Surface proteins labelled from the basolateral side of polarized human T84 colon cancer cell monolayers

T84 is a human colon carcinoma line that forms a polarized, tight-junction-sealed epithelium when grown on porous transwell inserts. A membrane-impermeable, amine-reactive biotin reagent was added to the lower (basolateral) compartment only, so that it tags proteins exposed on the basolateral and lateral membranes. Tagged proteins were captured on NeutrAvidin beads and compared with captures from cells that were not biotinylated, which reveal proteins that stick to the beads nonspecifically. The study used this to ask where interferon receptor subunits sit on polarized epithelial cells.

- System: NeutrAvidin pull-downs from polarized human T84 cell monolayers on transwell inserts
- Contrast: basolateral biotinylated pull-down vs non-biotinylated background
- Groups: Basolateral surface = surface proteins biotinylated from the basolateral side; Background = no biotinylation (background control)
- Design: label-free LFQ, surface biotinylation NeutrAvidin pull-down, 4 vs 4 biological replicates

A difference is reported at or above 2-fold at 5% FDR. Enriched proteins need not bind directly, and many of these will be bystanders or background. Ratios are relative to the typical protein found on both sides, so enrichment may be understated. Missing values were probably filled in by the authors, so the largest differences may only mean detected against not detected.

Of 579 proteins compared, 173 were enriched.

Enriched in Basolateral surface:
HLA-B [P01889]: 180x, 4/4 agree; CDH1 [P12830]: 140x, 4/4 agree; CTNNB1 [P35222]: 140x, 4/4 agree; CTNNA1 [P35221]: 120x, 4/4 agree; BSG [P35613]: 110x, 4/4 agree; EPCAM [P16422]: 98x, 4/4 agree; LSR [Q86X29]: 67x, 4/4 agree; GPA33 [Q99795]: 66x, 4/4 agree; CD9 [P21926]: 49x, 4/4 agree; ADAM10 [O14672]: 47x, 4/4 agree; MUC13 [Q9H3R2]: 40x, 4/4 agree; ATP1B1 [P05026]: 39x, 4/4 agree; F11R [Q9Y624]: 39x, 4/4 agree; ATP1B3 [P54709]: 38x, 4/4 agree; ITGB4 [P16144]: 38x, 4/4 agree; PLXNB2 [O15031]: 36x, 4/4 agree; SLC3A2 [P08195]: 35x, 4/4 agree; NT5E [P21589]: 35x, 4/4 agree.
CA9 [Q16790]: 35x, 4/4 agree; DPP4 [P27487]: 33x, 4/4 agree; PTPRK [Q15262]: 32x, 4/4 agree; CDCP1 [Q9H5V8]: 32x, 4/4 agree; CDH3 [P22223]: 31x, 4/4 agree; ITGA6 [P23229]: 29x, 4/4 agree; CD46 [P15529]: 29x, 4/4 agree; CD44 [P16070]: 28x, 4/4 agree; KIRREL1 [Q96J84]: 27x, 4/4 agree; ITGA2 [P17301]: 26x, 4/4 agree; SLC44A2 [Q8IWA5]: 26x, 4/4 agree; B2M [P61769]: 24x, 4/4 agree; CNNM4 [Q6P4Q7]: 24x, 4/4 agree; ADGRE5 [P48960]: 23x, 4/4 agree; MELTF [P08582]: 23x, 4/4 agree; INSR [P06213]: 22x, 4/4 agree; CD47 [Q08722]: 21x, 4/4 agree; PDIA3 [P30101]: 21x, 4/4 agree.
ITGB1 [P05556]: 21x, 4/4 agree; ALCAM [Q13740]: 20x, 4/4 agree; SLC44A1 [Q8WWI5]: 20x, 4/4 agree; ALPP [P05187]: 19x, 4/4 agree; EFNB1 [P98172]: 19x, 4/4 agree; SLC7A5 [Q01650]: 18x, 4/4 agree; MET [P08581]: 18x, 4/4 agree; IFITM1/IFITM2/IFITM3 [P13164]: 17x, 4/4 agree; CXADR [P78310]: 17x, 4/4 agree; DSC2 [Q02487]: 16x, 4/4 agree; CD276 [Q5ZPR3]: 16x, 4/4 agree; HLA-A [P04439]: 16x, 4/4 agree; PRSS8 [Q16651]: 15x, 4/4 agree; ACOX1 [Q15067]: 14x, 4/4 agree; MFGE8 [Q08431]: 14x, 4/4 agree; ADAM9 [Q13443]: 14x, 4/4 agree; CDH17 [Q12864]: 13x, 4/4 agree; MPZL1 [O95297]: 13x, 4/4 agree.
CD55 [P08174]: 13x, 4/4 agree; NECTIN2 [Q92692]: 13x, 4/4 agree; SLC30A1 [Q9Y6M5]: 13x, 4/4 agree; CD81 [P60033]: 12x, 4/4 agree; CA12 [O43570]: 12x, 4/4 agree; HLA-F [P30511]: 11x, 4/4 agree; P4HB [P07237]: 11x, 4/4 agree; DAG1 [Q14118]: 10x, 4/4 agree; ENTPD2 [Q9Y5L3]: 9.9x, 4/4 agree; NPTN [Q9Y639]: 9.6x, 4/4 agree; PVR [P15151]: 9.5x, 4/4 agree; ACLY [P53396]: 9.4x, 4/4 agree; EPHB2 [P29323]: 9.1x, 4/4 agree; CD59 [P13987]: 8.7x, 4/4 agree; CEACAM1 [P13688]: 8.7x, 4/4 agree; ANXA4 [P09525]: 8.3x, 4/4 agree; SLC26A6 [Q9BXS9]: 8.1x, 4/4 agree; SLC12A2 [P55011]: 7.9x, 4/4 agree.
ATP1A1 [P05023]: 7.9x, 4/4 agree; DPEP1 [P16444]: 7.8x, 4/4 agree; TFRC [P02786]: 7.8x, 4/4 agree; GGT1/GGT3P/GGT2P [P19440]: 7.7x, 4/4 agree; ADAM17 [P78536]: 7.7x, 4/4 agree; CALR [P27797]: 7.6x, 4/4 agree; PLPP2 [O43688]: 7.6x, 4/4 agree; GOT2 [P00505]: 7.5x, 4/4 agree; DDR1 [Q08345]: 7.5x, 4/4 agree; MST1R [Q04912]: 7.4x, 4/4 agree; BTN2A1 [Q7KYR7]: 7.4x, 4/4 agree; ITGB6 [P18564]: 7.3x, 4/4 agree; F3 [P13726]: 7.3x, 4/4 agree; SLC16A1 [P53985]: 7.3x, 4/4 agree; SLC16A3 [O15427]: 7.2x, 4/4 agree; SCARB1 [Q8WTV0]: 7.2x, 4/4 agree; OCLN [Q16625]: 7x, 4/4 agree; IGSF8 [Q969P0]: 6.9x, 4/4 agree.
CEACAM6 [P40199]: 6.8x, 4/4 agree; ITGAV [P06756]: 6.5x, 4/4 agree; CTNND1 [O60716]: 6.5x, 4/4 agree; TSPAN15 [O95858]: 6.5x, 4/4 agree; ITGA3 [P26006]: 6.3x, 4/4 agree; EGFR [P00533]: 6.2x, 4/4 agree; CASK [O14936]: 6.2x, 4/4 agree; ACTN4 [O43707]: 6.1x, 4/4 agree; ANO6 [Q4KMQ2]: 6.1x, 4/4 agree; FAM234A [Q9H0X4]: 6x, 4/4 agree; HEPH [Q9BQS7]: 5.8x, 4/4 agree; BST2 [Q10589]: 5.7x, 4/4 agree; IFNGR1 [P15260]: 5.6x, 4/4 agree; HLA-E [P13747]: 5.6x, 4/4 agree; GUCY2C [P25092]: 5.5x, 4/4 agree; GPI [P06744]: 5.5x, 4/4 agree; NCSTN [Q92542]: 5.5x, 4/4 agree; PDIA4 [P13667]: 5.5x, 4/4 agree.
PLAUR [Q03405]: 5.5x, 4/4 agree; SLC9A1 [P19634]: 5.4x, 4/4 agree; EPHB4 [P54760]: 5.4x, 4/4 agree; CEACAM5 [P06731]: 5.4x, 4/4 agree; CD151 [P48509]: 5.3x, 4/4 agree; SLC26A2 [P50443]: 5x, 4/4 agree; HMOX2 [P30519]: 5x, 4/4 agree; ST14 [Q9Y5Y6]: 5x, 4/4 agree; SLC38A1 [Q9H2H9]: 4.9x, 4/4 agree; SLC39A14 [Q15043]: 4.9x, 4/4 agree; CLDN4 [O14493]: 4.8x, 4/4 agree; RTN4 [Q9NQC3]: 4.7x, 4/4 agree; MYOF [Q9NZM1]: 4.7x, 4/4 agree; MPZL2 [O60487]: 4.5x, 4/4 agree; MDH2 [P40926]: 4.5x, 4/4 agree; PLSCR1 [O15162]: 4.3x, 4/4 agree; SYPL1 [Q16563]: 4.3x, 4/4 agree; ERP29 [P30040]: 4.1x, 4/4 agree.
SLC29A1 [Q99808]: 4x, 4/4 agree; PDIA6 [Q15084]: 4x, 4/4 agree; ANXA3 [P12429]: 4x, 4/4 agree; PRNP [P04156]: 4x, 4/4 agree; CLIC1 [O00299]: 3.8x, 4/4 agree; SLC12A7 [Q9Y666]: 3.7x, 4/4 agree; STEAP3 [Q658P3]: 3.7x, 4/4 agree; CLDN3 [O15551]: 3.7x, 4/4 agree; HLA-C [P10321]: 3.5x, 4/4 agree; PROCR [Q9UNN8]: 3.5x, 4/4 agree; S100A10 [P60903]: 3.2x, 4/4 agree; FAS [P25445]: 3.2x, 4/4 agree; APMAP [Q9HDC9]: 3.2x, 4/4 agree; PLS3 [P13797]: 3.1x, 4/4 agree; BCAP31 [P51572]: 3.1x, 4/4 agree; GNAI2 [P04899]: 3x, 4/4 agree; CAV1 [Q03135]: 2.9x, 4/4 agree; HNRNPU [Q00839]: 2.9x, 4/4 agree.
PTPRF [P10586]: 2.9x, 4/4 agree; FAM120A [Q9NZB2]: 2.8x, 4/4 agree; TSPAN1 [O60635]: 2.7x, 4/4 agree; TNFRSF10B [O14763]: 2.7x, 4/4 agree; EPS8L2 [Q9H6S3]: 2.7x, 4/4 agree; GNB2 [P62879]: 2.7x, 4/4 agree; ACTN1 [P12814]: 2.6x, 4/4 agree; PLP2 [Q04941]: 2.6x, 4/4 agree; AP2B1 [P63010]: 2.6x, 4/4 agree; PRMT1 [Q99873]: 2.6x, 4/4 agree; SLCO4A1 [Q96BD0]: 2.6x, 4/4 agree; ECE1 [P42892]: 2.5x, 4/4 agree; SLC1A4 [P43007]: 2.5x, 4/4 agree; PON2 [Q15165]: 2.4x, 4/4 agree; NECTIN1 [Q15223]: 2.4x, 4/4 agree; EFNB2 [P52799]: 2.4x, 4/4 agree; PLXNB1 [O43157]: 2.4x, 4/4 agree; CNNM3 [Q8NE01]: 2.4x, 4/4 agree.
EPHB3 [P54753]: 2.4x, 4/4 agree; PTPRE [P23469]: 2.3x, 4/4 agree; MYO1B [O43795]: 2.3x, 4/4 agree; RAB17 [Q9H0T7]: 2.3x, 4/4 agree; TMPRSS2 [O15393]: 2.3x, 4/4 agree; CD99 [P14209]: 2.3x, 4/4 agree; DSG2 [Q14126]: 2.2x, 4/4 agree; DCBLD2 [Q96PD2]: 2.2x, 4/4 agree; TMEM30A [Q9NV96]: 2.1x, 4/4 agree; SLCO2B1 [O94956]: 2.1x, 4/4 agree; LIPH [Q8WWY8]: 2x, 4/4 agree.

Classic basolateral and lateral membrane proteins rank high, including E-cadherin, EpCAM, the Na+/K+-ATPase beta-1 and beta-3 subunits, junctional adhesion molecule A, LSR and integrins alpha-6, beta-4 and alpha-2. Alpha- and beta-catenin are cytoplasmic and most likely co-purify through their binding to E-cadherin, not through labelling of their own. Apical proteins such as mucin-13 and dipeptidyl peptidase 4 are also enriched over background, so presence on this list shows exposure to the basolateral label, not restriction to that side.